== Pseudomonas syringae PSPTO_4723 DUF1330 domain-containing protein ==

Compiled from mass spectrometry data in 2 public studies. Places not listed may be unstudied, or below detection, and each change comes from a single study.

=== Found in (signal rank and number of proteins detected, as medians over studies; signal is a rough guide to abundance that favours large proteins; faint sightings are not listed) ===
* cultured cells [#1300 of 3100 (1 study)]
* leaf (Arabidopsis thaliana with Pseudomonas syringae) [#2500 of 5400 (1 study)]

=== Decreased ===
* Pseudomonas syringae pv. tomato DC3000 cells grown in KB medium; evolved strains after long-term serial passaging vs ancestral strain: 4.4× (n=3)